## S100A13 Protein S100-A13 in Bos taurus

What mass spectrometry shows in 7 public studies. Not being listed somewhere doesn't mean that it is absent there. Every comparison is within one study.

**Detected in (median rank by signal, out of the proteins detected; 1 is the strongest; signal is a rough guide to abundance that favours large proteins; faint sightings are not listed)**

testis: #530 of 4400 (1 study)
myoblasts: #800 of 4800 (1 study)
MDBK cells: #1300 of 3100 (1 study)
MDBK cells (Bos taurus with Caprine alphaherpesvirus 1): #1300 of 3100 (1 study)
submandibular gland: #1400 of 3100 (1 study)
cumulus cells: #1300 of 2100 (1 study)
anterior pituitary: #2100 of 3800 (1 study)

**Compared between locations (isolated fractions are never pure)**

endometrium vs oviduct [Bos taurus decellularized extracellular matrix]: 2.6x lower (n=10)